# Pacsin3, Protein kinase C and casein kinase substrate in neurons 3 in Rattus norvegicus

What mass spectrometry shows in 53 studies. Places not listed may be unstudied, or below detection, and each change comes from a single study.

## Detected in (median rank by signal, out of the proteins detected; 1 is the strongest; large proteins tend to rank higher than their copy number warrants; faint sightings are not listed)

* plantaris muscle [no. 270 of 1100 (1 study)]
* skeletal muscle [no. 660 of 3400 (1 study)]
* left atrium [no. 860 of 5600 (1 study)]
* right atrium [no. 900 of 5700 (1 study)]
* cardiomyocytes [no. 1100 of 4700 (2 studies, 1000 to 1100)]
* heart [no. 1300 of 4300 (8 studies, middle half 1200 to 1400)]
* right ventricle [no. 1500 of 5300 (1 study)]
* liver [no. 1200 of 3700 (7 studies, 250 to 2300)]
* left ventricle [no. 1500 of 5400 (1 study)]
* trigeminal ganglion [no. 1600 of 4800 (1 study)]
* atrial cardiomyocytes [no. 1600 of 4400 (1 study)]
* bone marrow mesenchymal stromal cells [no. 2100 of 7300 (1 study)]
* heart left ventricle [no. 1400 of 3300 (4 studies, 960 to 1600)]
* spinal cord [no. 2200 of 6700 (2 studies, 1800 to 2500)]
* kidney tubules [no. 2100 of 5900 (1 study)]
* lung [no. 2500 of 7600 (2 studies, 2200 to 2800)]
* cerebellum molecular layer [no. 2200 of 5100 (1 study)]
* cerebellar white matter [no. 2300 of 4900 (1 study)]
* cardiomyocyte-neuron co-culture [no. 1600 of 2500 (1 study)]
* nucleus accumbens [no. 2600 of 5900 (2 studies, 2000 to 3100)]
* PC12 cells [no. 2000 of 3600 (1 study)]
* glomerulus [no. 2800 of 6200 (1 study)]
* medial prefrontal cortex [no. 2500 of 4500 (1 study)]
* frontal cortex [no. 2600 of 4800 (1 study)]
* kidney [no. 3300 of 7300 (3 studies, 2900 to 3800)]
* cultured neuronal cells [no. 3200 of 6300 (1 study)]
* hippocampus [no. 3400 of 6800 (4 studies, 2400 to 4800)]
* astrocytes [no. 2500 of 3700 (1 study)]
* submandibular gland [no. 2900 of 4700 (1 study)]
* R28 cells [no. 2900 of 4200 (1 study)]
* neurointermediate lobe of pituitary [no. 4600 of 7800 (1 study)]
* primitive heart tube [no. 4600 of 7100 (1 study)]

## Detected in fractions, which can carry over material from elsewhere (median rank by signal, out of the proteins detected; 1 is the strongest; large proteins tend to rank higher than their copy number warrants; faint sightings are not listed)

* L6 myoblasts, membranes [no. 1700 of 6200 (1 study)]

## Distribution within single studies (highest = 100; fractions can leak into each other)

* skeletal muscle 100, lung 19, kidney 13, testis 5

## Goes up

* membrane-enriched fraction of rat L6 myoblast cell line differentiated into myotubes | 1 day of differentiation vs undifferentiated myoblasts | 1.6× (n=3)
* membrane-enriched fraction of rat L6 myoblast cell line differentiated into myotubes | 3 days of differentiation vs undifferentiated myoblasts | 2.3× (n=3)
* membrane-enriched fraction of rat L6 myoblast cell line differentiated into myotubes | 7-day myotubes vs undifferentiated myoblasts | 4.5× (n=3)

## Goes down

* angiotumoroids of primary rat breast tumor cells co-cultured with adipose-derived microvascular fragments in low-attachment culture vs spheroids of primary rat breast tumor cells grown in low-attachment culture | angiotumoroid (tumor cells plus microvascular fragments) vs tumor cell spheroid | 1.9× (n=4)
* rat INS-1E insulinoma cells | thapsigargin 200 nM (16 h) vs untreated | 1.4× (n=2)
* rat INS-1E insulinoma cells | thapsigargin 200 nM (24 h) vs untreated | 1.4× (n=2)
* primary cells from DMBA-induced mammary tumours of female Wistar rats, expanded in culture | 3D spheroid culture vs 2D monolayer culture | 1.6× (n=5)

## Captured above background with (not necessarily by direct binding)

* anti-AKAP2 immunoprecipitations from primary rat cardiac fibroblasts | AKAP2 immunoprecipitation vs control IgG | quantified only in AKAP2 IP (n=3)

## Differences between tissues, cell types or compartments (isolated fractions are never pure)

* femoral bone tissue of rats | defect callus with scaffold vs contralateral bone, non-diabetic rats, 21 days | 1.6× higher (n=4)
* femoral bone tissue of rats | defect callus with scaffold vs contralateral bone, diabetic rats, 21 days | 2× higher (n=4)
* heart tissue of rats | left atrium vs left ventricle | 1.9× higher (n=3)
* heart tissue of rats | right atrium vs right ventricle | 1.7× higher (n=3)
* Rattus norvegicus | leg muscle vs kidney | 8.5× higher (n=4)

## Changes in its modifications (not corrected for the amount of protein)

* S276 phosphorylation (G3V9N7): differentiated rat L6 myotubes | hyperosmotic stress vs untreated | 1.8× higher (n=3)